Isopimpinellin

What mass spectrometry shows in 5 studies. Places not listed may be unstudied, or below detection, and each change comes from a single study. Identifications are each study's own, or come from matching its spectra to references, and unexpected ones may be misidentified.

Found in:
* stalk (Apium graveolens)	1 study
* fruit flesh (Citrus aurantiifolia)	1 study
* dried fruit (Citrus limon)	1 study
* fruit peel (Citrus limon)	1 study
* dried herb (Petroselinum crispum)	1 study
* fig jam (food metagenome)	1 study
* fruit juice (food metagenome)	1 study